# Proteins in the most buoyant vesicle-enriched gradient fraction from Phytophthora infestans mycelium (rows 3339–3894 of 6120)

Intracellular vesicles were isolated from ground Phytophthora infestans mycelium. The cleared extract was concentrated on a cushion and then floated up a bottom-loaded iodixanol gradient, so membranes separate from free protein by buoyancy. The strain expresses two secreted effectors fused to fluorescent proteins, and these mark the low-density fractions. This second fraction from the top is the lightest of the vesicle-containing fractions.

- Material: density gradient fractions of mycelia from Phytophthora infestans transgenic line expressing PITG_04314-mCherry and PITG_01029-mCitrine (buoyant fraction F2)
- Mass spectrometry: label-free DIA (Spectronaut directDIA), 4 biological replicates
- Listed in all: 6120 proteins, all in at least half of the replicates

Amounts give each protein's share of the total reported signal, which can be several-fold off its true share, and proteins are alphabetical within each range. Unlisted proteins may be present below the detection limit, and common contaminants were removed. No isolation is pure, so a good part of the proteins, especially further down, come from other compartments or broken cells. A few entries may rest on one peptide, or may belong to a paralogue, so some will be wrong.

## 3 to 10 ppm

| gene | description |
| --- | --- |
| PITG_00036 | U3 small nucleolar RNA-associated protein 6 |
| PITG_00052 | periodic tryptophan protein 2 |
| PITG_00064 | conserved hypothetical protein |
| PITG_00129 | copine-like protein, putative |
| PITG_00160 | conserved hypothetical protein |
| PITG_00166 | phosphoserine phosphatase |
| PITG_00176 | presenilin-like protein |
| PITG_00187 | protein kinase, putative |
| PITG_00188 | kinesin-like protein |
| PITG_00209 | Major Facilitator Superfamily (MFS) |
| PITG_00226 | kinesin-like protein |
| PITG_00252 | conserved hypothetical protein |
| PITG_00256 | conserved hypothetical protein |
| PITG_00265 | Mitochondrial Carrier (MC) Family |
| PITG_00295 | conserved hypothetical protein |
| PITG_00308 | conserved hypothetical protein |
| PITG_00309 | conserved hypothetical protein |
| PITG_00334 | conserved hypothetical protein |
| PITG_00352 | pyruvate dehydrogenase kinase-like protein |
| PITG_00366 | secreted RxLR effector peptide protein, putative |
| PITG_00375 | haustorium-specific membrane protein, putative |
| PITG_00389 | conserved hypothetical protein |
| PITG_00409 | rho GDP-dissociation inhibitor |
| PITG_00411 | adaptin-like protein |
| PITG_00475 | conserved hypothetical protein |
| PITG_00502 | conserved hypothetical protein |
| PITG_00528 | conserved hypothetical protein |
| PITG_00530 | conserved hypothetical protein |
| PITG_00556 | conserved hypothetical protein |
| PITG_00570 | phosphatidylserine synthase, putative |
| PITG_00578 | metalloprotease family M38, putative |
| PITG_00587 | hypothetical protein |
| PITG_00647 | conserved hypothetical protein |
| PITG_00648 | periodic tryptophan protein, putative |
| PITG_00661 | deoxyhypusine synthase, putative |
| PITG_00708 | thioredoxin, putative |
| PITG_00744 | conserved hypothetical protein |
| PITG_00791 | DEAD/DEAH box RNA helicase, putative |
| PITG_00878 | 2OG-Fe(II) oxygenase superfamily protein |
| PITG_00927 | isoamyl acetate-hydrolyzing esterase, putative |
| PITG_01033 | Cation Diffusion Facilitator (CDF) Family |
| PITG_01035 | pseudouridylate synthase, putative |
| PITG_01046 | beta-lactamase-like protein |
| PITG_01049 | conserved hypothetical protein |
| PITG_01073 | conserved hypothetical protein |
| PITG_01180 | cell division protein ftsZ |
| PITG_01216 | hypothetical protein |
| PITG_01225 | conserved hypothetical protein |
| PITG_01233 | transmembrane protein, putative |
| PITG_01266 | glycoside hydrolase, putative |
| PITG_01279 | conserved hypothetical protein |
| PITG_01280 | conserved hypothetical protein |
| PITG_01285 | transmembrane protein, putative |
| PITG_01287 | conserved hypothetical protein |
| PITG_01314 | ubiquitin-specific protease, putative |
| PITG_01353 | UDP-N-acetylglucosamine transferase subunit, putative |
| PITG_01361 | conserved hypothetical protein |
| PITG_01382 | ubiquitin family protein, putative |
| PITG_01478 | conserved hypothetical protein |
| PITG_01592 | conserved hypothetical protein |
| PITG_01640 | conserved hypothetical protein |
| PITG_01652 | conserved hypothetical protein |
| PITG_01746 | HECT E3 ubiquitin ligase, putative |
| PITG_01749 | conserved hypothetical protein |
| PITG_01755 | conserved hypothetical protein |
| PITG_01770 | leukocyte receptor cluster member 8 |
| PITG_01782 | conserved hypothetical protein |
| PITG_01785 | conserved hypothetical protein |
| PITG_01790 | conserved hypothetical protein |
| PITG_01817 | conserved hypothetical protein |
| PITG_01847 | conserved hypothetical protein |
| PITG_01925 | transmembrane protein, putative |
| PITG_01941 | conserved hypothetical protein |
| PITG_01970 | enoyl- |
| PITG_01973 | conserved hypothetical protein |
| PITG_01992 | conserved hypothetical protein |
| PITG_02016 | integrator complex subunit, putative |
| PITG_02027 | conserved hypothetical protein |
| PITG_02035 | conserved hypothetical protein |
| PITG_02048 | conserved hypothetical protein |
| PITG_02054 | DNA primase small subunit, putative |
| PITG_02127 | conserved hypothetical protein |
| PITG_02135 | conserved hypothetical protein |
| PITG_02177 | metalloprotease family M48X, putative |
| PITG_02193 | conserved hypothetical protein |
| PITG_02213 | serine protease family S10, putative |
| PITG_02245 | D-2-hydroxyglutarate dehydrogenase, mitochondrial precursor |
| PITG_02265 | conserved hypothetical protein |
| PITG_02289 | acetyl-coenzyme A transporter, putative |
| PITG_02293 | conserved hypothetical protein |
| PITG_02329 | peptide-N(4)-(N-acetyl-beta- glucosaminyl)asparagine amidase, putative |
| PITG_02338 | conserved hypothetical protein |
| PITG_02424 | aldo/keto reductase family |
| PITG_02428 | 15-hydroxyprostaglandin dehydrogenase |
| PITG_02431 | diphthamide biosynthesis protein, putative |
| PITG_02448 | conserved hypothetical protein |
| PITG_02489 | conserved hypothetical protein |
| PITG_02497 | HECT E3 ubiquitin ligase, putative |
| PITG_02521 | conserved hypothetical protein |
| PITG_02531 | conserved hypothetical protein |
| PITG_02662 | ubiquitin family protein, putative |
| PITG_02733 | conserved hypothetical protein |
| PITG_02735 | 2,3-bisphosphoglycerate-dependent phosphoglycerate mutase, putative |
| PITG_02769 | conserved hypothetical protein |
| PITG_02790 | conserved hypothetical protein |
| PITG_02796 | myosin-like protein |
| PITG_02850 | conserved hypothetical protein |
| PITG_02894 | selenoprotein O, putative |
| PITG_02906 | conserved hypothetical protein |
| PITG_02943 | palmitoyltransferase, putative |
| PITG_02973 | delta-1-pyrroline-5-carboxylate synthetase, putative |
| PITG_02974 | conserved hypothetical protein |
| PITG_03002 | patatin-like phospholipase, putative |
| PITG_03006 | protein kinase |
| PITG_03058 | cytochrome P450, putative |
| PITG_03075 | Cullin family protein, putative |
| PITG_03084 | nuclease C1 |
| PITG_03104 | conserved hypothetical protein |
| PITG_03157 | DEAD/DEAH box RNA helicase, putative |
| PITG_03160 | ubiquitin family protein, putative |
| PITG_03275 | spastin and Fidgetin-like protein |
| PITG_03311 | regulator of chromosome condensation (RCC1)-like protein |
| PITG_03336 | GTP-binding protein TypA/BipA, putative |
| PITG_03380 | conserved hypothetical protein |
| PITG_03382 | conserved hypothetical protein |
| PITG_03390 | WD domain-containing protein, putative |
| PITG_03401 | chromodomain-helicase-DNA-binding protein, putative |
| PITG_03408 | conserved hypothetical protein |
| PITG_03411 | lysosomal beta glucosidase, putative |
| PITG_03453 | phosphatidyl inositol kinase (PIK-G1) |
| PITG_03471 | conserved hypothetical protein |
| PITG_03532 | conserved hypothetical protein |
| PITG_03548 | nucleolar protein, putative |
| PITG_03561 | COP9 signalosome complex subunit 5, putative |
| PITG_03610 | conserved hypothetical protein |
| PITG_03613 | conserved hypothetical protein |
| PITG_03656 | inosine-5'-monophosphate dehydrogenase, putative |
| PITG_03672 | RIO kinase |
| PITG_03678 | kynurenine-oxoglutarate transaminase, putative |
| PITG_03695 | hypothetical protein |
| PITG_03736 | conserved hypothetical protein |
| PITG_03775 | protein kinase, putative |
| PITG_03780 | tRNA wybutosine-synthesizing protein, putative |
| PITG_03788 | conserved hypothetical protein |
| PITG_03822 | conserved hypothetical protein |
| PITG_03827 | conserved hypothetical protein |
| PITG_03841 | endomembrane protein 70-like protein, putative |
| PITG_03882 | histone H2A type 1 |
| PITG_03910 | sulfhydryl oxidase, putative |
| PITG_03938 | conserved hypothetical protein |
| PITG_03939 | conserved hypothetical protein |
| PITG_03970 | conserved hypothetical protein |
| PITG_04000 | angio-associated migratory cell protein |
| PITG_04122 | conserved hypothetical protein |
| PITG_04225 | geranylgeranyl transferase type-2 subunit alpha, putative |
| PITG_04283 | conserved hypothetical protein |
| PITG_04342 | conserved hypothetical protein |
| PITG_04441 | 3-isopropylmalate dehydrogenase |
| PITG_04450 | Zinc (Zn2)-Iron (Fe2) Permease (ZIP) Family |
| PITG_04485 | conserved hypothetical protein |
| PITG_04524 | conserved hypothetical protein |
| PITG_04534 | vacuolar protein sorting-associated protein 28 |
| PITG_04545 | conserved hypothetical protein |
| PITG_04570 | conserved hypothetical protein |
| PITG_04591 | protein kinase |
| PITG_04618 | trimethyllysine dioxygenase, putative |
| PITG_04651 | exportin-like protein |
| PITG_04665 | ribose-5-phosphate isomerase |
| PITG_04670 | conserved hypothetical protein |
| PITG_04680 | phosphoinositol transporter |
| PITG_04701 | cleavage induced conserved hypothetical protein |
| PITG_04708 | bifunctional folD protein |
| PITG_04710 | conserved hypothetical protein |
| PITG_04756 | conserved hypothetical protein |
| PITG_04837 | NADPH:adrenodoxin oxidoreductase, putative |
| PITG_04842 | conserved hypothetical protein |
| PITG_04845 | conserved hypothetical protein |
| PITG_04907 | conserved hypothetical protein |
| PITG_04974 | conserved hypothetical protein |
| PITG_04991 | conserved hypothetical protein |
| PITG_05177 | conserved hypothetical protein |
| PITG_05196 | 2-nitropropane dioxygenase, putative |
| PITG_05218 | ATP-binding Cassette (ABC) Superfamily |
| PITG_05239 | conserved hypothetical protein |
| PITG_05250 | tRNA (adenine-N(1)-)-methyltransferase catalytic subunit, putative |
| PITG_05300 | methyltransferase |
| PITG_05326 | Poly(A) polymerase, putative |
| PITG_05338 | protein kinase |
| PITG_05408 | transmembrane protein, putative |
| PITG_05476 | flavin-binding monooxygenase-like protein |
| PITG_05494 | conserved hypothetical protein |
| PITG_05497 | conserved hypothetical protein |
| PITG_05531 | conserved hypothetical protein |
| PITG_05538 | conserved hypothetical protein |
| PITG_05585 | DNA polymerase subunit alpha B, putative |
| PITG_05594 | O-sialoglycoprotein endopeptidase, putative |
| PITG_05603 | conserved hypothetical protein |
| PITG_05689 | conserved hypothetical protein |
| PITG_05757 | structural maintenance of chromosomes protein, putative |
| PITG_05762 | Cullin family protein, putative |
| PITG_05846 | secreted RxLR effector peptide protein, putative |
| PITG_05886 | peptidyl-prolyl cis-trans isomerase ppi1 |
| PITG_05945 | conserved hypothetical protein |
| PITG_05967 | conserved hypothetical protein |
| PITG_05989 | myb-like DNA-binding protein, putative |
| PITG_06000 | ATP-binding Cassette (ABC) Superfamily |
| PITG_06025 | conserved hypothetical protein |
| PITG_06111 | conserved hypothetical protein |
| PITG_06150 | conserved hypothetical protein |
| PITG_06272 | conserved hypothetical protein |
| PITG_06343 | N-terminal acetyltransferase complex ARD1 subunit |
| PITG_06357 | transmembrane protein, putative |
| PITG_06360 | conserved hypothetical protein |
| PITG_06388 | conserved hypothetical protein |
| PITG_06390 | conserved hypothetical protein |
| PITG_06453 | conserved hypothetical protein |
| PITG_06512 | conserved hypothetical protein |
| PITG_06518 | phospho-2-dehydro-3-deoxyheptonate aldolase |
| PITG_06558 | conserved hypothetical protein |
| PITG_06637 | Drug/Metabolite Transporter (DMT) Superfamily |
| PITG_06638 | lysocardiolipin acyltransferase, putative |
| PITG_06660 | peroxisome biogenesis factor, putative |
| PITG_06667 | U3 small nucleolar RNA-associated protein, putative |
| PITG_06677 | conserved hypothetical protein |
| PITG_06706 | conserved hypothetical protein |
| PITG_06708 | cyclin-dependent kinase, putative |
| PITG_06765 | conserved hypothetical protein |
| PITG_06848 | ribosomal RNA methyltransferase, putative |
| PITG_06863 | ATP-binding Cassette (ABC) Superfamily |
| PITG_06890 | peptidase, putative |
| PITG_06912 | Amino Acid/Auxin Permease (AAAP) Family |
| PITG_06934 | conserved hypothetical protein |
| PITG_06941 | conserved hypothetical protein |
| PITG_06945 | conserved hypothetical protein |
| PITG_06978 | metalloprotease family M20D, putative |
| PITG_07008 | conserved hypothetical protein |
| PITG_07032 | conserved hypothetical protein |
| PITG_07053 | conserved hypothetical protein |
| PITG_07068 | conserved hypothetical protein |
| PITG_07072 | short chain dehydrogenase, putative |
| PITG_07086 | Major Facilitator Superfamily (MFS) |
| PITG_07102 | conserved hypothetical protein |
| PITG_07200 | conserved hypothetical protein |
| PITG_07230 | HECT E3 ubiquitin ligase, putative |
| PITG_07239 | tartrate-resistant acid phosphatase type 5, putative |
| PITG_07274 | mitogen-activated protein kinase |
| PITG_07282 | WD domain-containing protein |
| PITG_07296 | nucleolar protein 10, putative |
| PITG_07314 | conserved hypothetical protein |
| PITG_07347 | conserved hypothetical protein |
| PITG_07434 | isoamyl acetate-hydrolyzing esterase 1 |
| PITG_07653 | conserved hypothetical protein |
| PITG_07660 | transmembrane protein, putative |
| PITG_07663 | major Facilitator Superfamily (MFS) |
| PITG_07731 | protein kinase, putative |
| PITG_07809 | casein kinase I, putative |
| PITG_07823 | DNA topoisomerase 2 |
| PITG_07892 | conserved hypothetical protein |
| PITG_07917 | PLAC8 family protein |
| PITG_07924 | Drug/Metabolite Transporter (DMT) Superfamily |
| PITG_07925 | exportin-5-like protein |
| PITG_07988 | sulfatase-like protein |
| PITG_07993 | methyltransferase WBSCR22 |
| PITG_07995 | cyclin-dependent kinase, putative |
| PITG_08024 | conserved hypothetical protein |
| PITG_08045 | dimethyladenosine transferase |
| PITG_08084 | conserved hypothetical protein |
| PITG_08127 | hypothetical protein |
| PITG_08189 | pre-mRNA-splicing factor, Crooked neck-like protein |
| PITG_08230 | vacuolar protein sorting-associated protein, putative |
| PITG_08237 | histone deacetylase, putative |
| PITG_08327 | ubiquitin-conjugating enzyme E2 |
| PITG_08351 | conserved hypothetical protein |
| PITG_08364 | conserved hypothetical protein |
| PITG_08368 | peptidyl-prolyl cis-trans isomerase-like protein |
| PITG_08426 | glycoprotein-N-acetylgalactosamine 3-beta-galactosyltransferase, putative |
| PITG_08435 | glycoside hydrolase, putative |
| PITG_08441 | conserved hypothetical protein |
| PITG_08446 | conserved hypothetical protein |
| PITG_08447 | exonuclease, putative |
| PITG_08571 | Drug/Metabolite Transporter (DMT) Superfamily |
| PITG_08643 | conserved hypothetical protein |
| PITG_08671 | conserved hypothetical protein |
| PITG_08677 | inositol 2-dehydrogenase, putative |
| PITG_08688 | conserved hypothetical protein |
| PITG_08698 | Rab9 effector protein, putative |
| PITG_08932 | conserved hypothetical protein |
| PITG_09034 | conserved hypothetical protein |
| PITG_09042 | DEAD/DEAH box RNA helicase, putative |
| PITG_09250 | transmembrane protein, putative |
| PITG_09251 | conserved hypothetical protein |
| PITG_09261 | Equilibrative Nucleoside Transporter (ENT) Family |
| PITG_09307 | conserved hypothetical protein |
| PITG_09362 | conserved hypothetical protein |
| PITG_09376 | conserved hypothetical protein |
| PITG_09405 | ribosomal RNA large subunit methyltransferase J, putative |
| PITG_09507 | ADP-ribosylation factor-related protein, putative |
| PITG_09679 | conserved hypothetical protein |
| PITG_09723 | conserved hypothetical protein |
| PITG_09724 | conserved hypothetical protein |
| PITG_09732 | secreted RxLR effector peptide protein, putative |
| PITG_09770 | conserved hypothetical protein |
| PITG_09791 | seryl-tRNA synthetase |
| PITG_09855 | regulator of chromosome condensation (RCC1)-like protein |
| PITG_09987 | tRNA pseudouridine synthase, putative |
| PITG_09996 | conserved hypothetical protein |
| PITG_10007 | diaminopimelate decarboxylase, putative |
| PITG_10018 | BCCIP family protein |
| PITG_10030 | conserved hypothetical protein |
| PITG_10039 | conserved hypothetical protein |
| PITG_10045 | ser/thr kinase |
| PITG_10052 | choline/Carnitine O-acyltransferase, putative |
| PITG_10173 | NADPH-cytochrome P450 reductase, putative |
| PITG_10318 | palmitoyltransferase, putative |
| PITG_10395 | conserved hypothetical protein |
| PITG_10396 | secreted RxLR effector peptide protein, putative |
| PITG_10440 | conserved hypothetical protein |
| PITG_10519 | pantoate beta-alanine ligase, putative |
| PITG_10564 | conserved hypothetical protein |
| PITG_10675 | protein kinase, putative |
| PITG_10723 | conserved hypothetical protein |
| PITG_10804 | ATP-binding Cassette (ABC) Superfamily |
| PITG_10817 | nonsense transcript regulator |
| PITG_10850 | hormone-sensitive lipase, putative |
| PITG_10893 | proton myo-inositol cotransporter, putative |
| PITG_10895 | conserved hypothetical protein |
| PITG_10954 | conserved hypothetical protein |
| PITG_10990 | farnesyl pyrophosphate synthetase |
| PITG_11000 | ATP-dependent RNA helicase, putative |
| PITG_11039 | conserved hypothetical protein |
| PITG_11044 | protein phosphatase, putative |
| PITG_11114 | conserved hypothetical protein |
| PITG_11119 | conserved hypothetical protein |
| PITG_11126 | conserved hypothetical protein |
| PITG_11146 | conserved hypothetical protein |
| PITG_11155 | conserved hypothetical protein |
| PITG_11158 | pre-mRNA-splicing factor SYF1-like protein |
| PITG_11169 | histone-binding protein RBBP7 |
| PITG_11189 | phosphoenolpyruvate carboxykinase |
| PITG_11263 | conserved hypothetical protein |
| PITG_11323 | conserved hypothetical protein |
| PITG_11417 | U4/U6.U5 small nuclear ribonucleoprotein 27 kDa protein, putative |
| PITG_11426 | conserved hypothetical protein |
| PITG_11468 | peptide deformylase, putative |
| PITG_11531 | conserved hypothetical protein |
| PITG_11566 | conserved hypothetical protein |
| PITG_11643 | voltage-gated potassium channel subunit beta, putative |
| PITG_11676 | conserved hypothetical protein |
| PITG_11727 | conserved hypothetical protein |
| PITG_11773 | protein phosphatase 2C, putative |
| PITG_11812 | DNA replication licensing factor Mcm2, putative |
| PITG_11855 | C2 domain-containing protein, putative |
| PITG_11862 | conserved hypothetical protein |
| PITG_11869 | SUMO-activating enzyme (SAE), putative |
| PITG_11907 | diphthine synthase |
| PITG_11914 | acetyltransferase (GNAT) family protein, putative |
| PITG_11942 | conserved hypothetical protein |
| PITG_11964 | conserved hypothetical protein |
| PITG_12106 | CDP-alcohol phosphatidyltransferase, putative |
| PITG_12110 | peroxisomal targeting signal 1 receptor, putative |
| PITG_12144 | serine protease family S33, putative |
| PITG_12162 | RNA-binding protein, putative |
| PITG_12225 | nucleolar complex protein 3 |
| PITG_12241 | conserved hypothetical protein |
| PITG_12275 | conserved hypothetical protein |
| PITG_12291 | pre-mRNA-processing factor 39, putative |
| PITG_12305 | rRNA-processing protein FCF1 |
| PITG_12518 | conserved hypothetical protein |
| PITG_12667 | conserved hypothetical protein |
| PITG_12678 | ribosome production factor 1, putative |
| PITG_12699 | serine/threonine protein kinase |
| PITG_12808 | Amino Acid/Auxin Permease (AAAP) Family |
| PITG_12813 | phytanoyl-CoA dioxygenase domain-containing protein, putative |
| PITG_12827 | sporulation induced hypothetical protein |
| PITG_12839 | conserved hypothetical protein |
| PITG_12853 | conserved hypothetical protein |
| PITG_12854 | Mitochondrial Carrier (MC) Family |
| PITG_12863 | cyclin-dependent kinase regulatory subunit |
| PITG_12872 | MtN3-like protein |
| PITG_12873 | conserved hypothetical protein |
| PITG_12876 | RNA-binding protein, putative |
| PITG_12949 | conserved hypothetical protein |
| PITG_12996 | conserved hypothetical protein |
| PITG_13013 | nitrite reductase |
| PITG_13020 | inorganic phosphate transporter, putative |
| PITG_13064 | conserved hypothetical protein |
| PITG_13151 | protein transporter Sec24 |
| PITG_13164 | metalloprotease family M48X, putative |
| PITG_13182 | conserved hypothetical protein |
| PITG_13225 | conserved hypothetical protein |
| PITG_13226 | conserved hypothetical protein |
| PITG_13239 | Mitochondrial Carrier (MC) Family |
| PITG_13397 | protein kinase, putative |
| PITG_13427 | glutathione reductase |
| PITG_13488 | serine protease family S08A, putative |
| PITG_13620 | conserved hypothetical protein |
| PITG_13753 | choline/Carnitine O-acyltransferase, putative |
| PITG_13763 | flavodoxin-like protein |
| PITG_13773 | conserved hypothetical protein |
| PITG_13808 | conserved hypothetical protein |
| PITG_13833 | conserved hypothetical protein |
| PITG_13841 | conserved hypothetical protein |
| PITG_13845 | conserved hypothetical protein |
| PITG_13853 | conserved hypothetical protein |
| PITG_13919 | conserved hypothetical protein |
| PITG_13988 | conserved hypothetical protein |
| PITG_14042 | CRN domain-containing protein-containing protein |
| PITG_14057 | alcohol dehydrogenase, putative |
| PITG_14106 | conserved hypothetical protein |
| PITG_14109 | conserved hypothetical protein |
| PITG_14216 | methylthioribose-1-phosphate isomerase, putative |
| PITG_14257 | conserved hypothetical protein |
| PITG_14353 | F-actin-capping protein subunit alpha, putative |
| PITG_14363 | conserved hypothetical protein |
| PITG_14379 | conserved hypothetical protein |
| PITG_14578 | phosducin-like protein |
| PITG_14587 | conserved hypothetical protein |
| PITG_14623 | mediator of RNA polymerase II transcription subunit, putative |
| PITG_14640 | conserved hypothetical protein |
| PITG_14658 | conserved hypothetical protein |
| PITG_14810 | conserved hypothetical protein |
| PITG_14855 | conserved hypothetical protein |
| PITG_14886 | conserved hypothetical protein |
| PITG_14912 | 60S ribosome subunit biogenesis protein NIP7 |
| PITG_14975 | acetoacetyl-coenzyme A synthetase |
| PITG_15046 | conserved hypothetical protein |
| PITG_15142 | secreted RxLR effector peptide protein, putative |
| PITG_15310 | actin-like protein |
| PITG_15394 | serine protease family S33, putative |
| PITG_15406 | Amino Acid/Auxin Permease (AAAP) Family |
| PITG_15443 | conserved hypothetical protein |
| PITG_15496 | acyl-CoA synthetase, putative |
| PITG_15503 | conserved hypothetical protein |
| PITG_15564 | conserved hypothetical protein |
| PITG_15623 | nucampholin |
| PITG_15672 | conserved hypothetical protein |
| PITG_15673 | conserved hypothetical protein |
| PITG_15696 | TFIIH basal transcription factor complex helicase subunit |
| PITG_15738 | conserved hypothetical protein |
| PITG_15745 | adhesin-like protein |
| PITG_15837 | chromodomain protein, putative |
| PITG_15868 | DNA primase, putative |
| PITG_15884 | guanylate-binding protein, putative |
| PITG_15891 | palmitoyltransferase, putative |
| PITG_15970 | tau-tubulin kinase, putative |
| PITG_16014 | conserved hypothetical protein |
| PITG_16103 | Major Facilitator Superfamily (MFS) |
| PITG_16137 | conserved hypothetical protein |
| PITG_16225 | HECT E3 ubiquitin ligase, putative |
| PITG_16317 | regulator of microtubule dynamics protein, putative |
| PITG_16326 | calcineurin-like phosphoesterase |
| PITG_16386 | BolA-like protein |
| PITG_16429 | conserved hypothetical protein |
| PITG_16430 | conserved hypothetical protein |
| PITG_16453 | conserved hypothetical protein |
| PITG_16555 | GTP-binding protein, putative |
| PITG_16591 | Crinkler (CRN) family protein |
| PITG_16691 | DNA polymerase alpha/epsilon subunit B, putative |
| PITG_16695 | N-acetyltransferase 5 |
| PITG_16797 | tubulin-specific chaperone D, putative |
| PITG_16866 | NPP1-like protein |
| PITG_16899 | conserved hypothetical protein |
| PITG_16963 | transglutaminase elicitor M81C |
| PITG_16976 | conserved hypothetical protein |
| PITG_17028 | conserved hypothetical protein |
| PITG_17145 | conserved hypothetical protein |
| PITG_17153 | threonyl-tRNA synthetase |
| PITG_17275 | conserved hypothetical protein |
| PITG_17328 | transmembrane protein, putative |
| PITG_17334 | conserved hypothetical protein |
| PITG_17383 | hsp70-like protein |
| PITG_17430 | conserved hypothetical protein |
| PITG_17524 | crinkler (CRN) family protein, putative |
| PITG_17527 | crinkler (CRN) family protein, putative |
| PITG_17550 | serine protease family S09A, putative |
| PITG_17597 | conserved hypothetical protein |
| PITG_17599 | poly |
| PITG_17663 | conserved hypothetical protein |
| PITG_17709 | conserved hypothetical protein |
| PITG_17748 | leucyl-tRNA synthetase, putative |
| PITG_17782 | iron-sulfur cluster assembly protein, putative |
| PITG_17897 | protein kinase, putative |
| PITG_18007 | CDP-alcohol phosphatidyltransferase, putative |
| PITG_18008 | conserved hypothetical protein |
| PITG_18009 | conserved hypothetical protein |
| PITG_18056 | conserved hypothetical protein |
| PITG_18063 | bifunctional polynucleotide phosphatase/kinase, putative |
| PITG_18080 | phosphoglycerate mutase |
| PITG_18083 | alkaline phosphatase, putative |
| PITG_18103 | Poly(A) RNA polymerase, putative |
| PITG_18184 | conserved hypothetical protein |
| PITG_18244 | conserved hypothetical protein |
| PITG_18279 | conserved hypothetical protein |
| PITG_18332 | glycoside hydrolase, putative |
| PITG_18359 | ubiquitin-specific protease, putative |
| PITG_18378 | conserved hypothetical protein |
| PITG_18411 | conserved hypothetical protein |
| PITG_18455 | conserved hypothetical protein |
| PITG_18541 | conserved hypothetical protein |
| PITG_18623 | polycomb protein, putative |
| PITG_18786 | conserved hypothetical protein |
| PITG_18891 | uracil-DNA glycosylase |
| PITG_18959 | conserved hypothetical protein |
| PITG_19004 | conserved hypothetical protein |
| PITG_19064 | pre-mRNA-splicing factor ISY1 |
| PITG_19099 | elongator complex protein, putative |
| PITG_19110 | conserved hypothetical protein |
| PITG_19119 | conserved hypothetical protein |
| PITG_19122 | conserved hypothetical protein |
| PITG_19123 | conserved hypothetical protein |
| PITG_19200 | geranylgeranyl transferase, putative |
| PITG_19220 | conserved hypothetical protein |
| PITG_19247 | atlastin-like protein |
| PITG_19411 | conserved hypothetical protein |
| PITG_19450 | cell division protein kinase 2 |
| PITG_19461 | conserved hypothetical protein |
| PITG_19471 | conserved hypothetical protein |
| PITG_19474 | cobalamin adenosyltransferase, putative |
| PITG_19606 | conserved hypothetical protein |
| PITG_19676 | conserved hypothetical protein |
| PITG_19735 | conserved hypothetical protein |
| PITG_19771 | mitochondrial inner membrane protease subunit 1, putative |
| PITG_19775 | conserved hypothetical protein |
| PITG_19781 | conserved hypothetical protein |
| PITG_19842 | conserved hypothetical protein |
| PITG_19849 | protein kinase |
| PITG_19860 | conserved hypothetical protein |
| PITG_19876 | conserved hypothetical protein |
| PITG_19916 | conserved hypothetical protein |
| PITG_20330 | trafficking protein particle complex subunit 10, putative |
| PITG_20370 | Amino Acid/Auxin Permease (AAAP) Family |
| PITG_20372 | Amino Acid/Auxin Permease (AAAP) Family |
| PITG_20585 | AhpC/TSA family Redoxin, putative |
| PITG_20611 | nucleoporin-like protein |
| PITG_20688 | mRNA turnover protein 4 |
| PITG_20747 | transcription elongation factor B polypeptide 1 |
| PITG_20831 | conserved hypothetical protein |
| PITG_20839 | conserved hypothetical protein |
| PITG_20868 | beta-glucan synthesis-associated protein, putative |
| PITG_20928 | condensin complex subunit, putative |
| PITG_21222 | conserved hypothetical protein |
| PITG_21277 | conserved hypothetical protein |
| PITG_21394 | cobalamin synthesis protein, putative |
| PITG_21458 | conserved hypothetical protein |
| PITG_21523 | cytochrome P450, putative |
| PITG_21524 | cytochrome P450, putative |
| PITG_21806 | fumarylacetoacetase |
| PITG_22358 | conserved hypothetical protein |
| PITG_22557 | amino acid/auxin permease-like protein |
| PITG_22600 | conserved hypothetical protein |
| PITG_22687 | HECT E3 ubiquitin ligase, putative |
| PITG_22922 | secreted RxLR effector peptide protein, putative |
| PITG_23158 | isocitrate dehydrogenase, putative |
| PITG_23159 | HECT E3 ubiquitin ligase, putative |
| PITG_23176 | 26S proteasome non-ATPase regulatory subunit, putative |
| PITG_23191 | conserved hypothetical protein |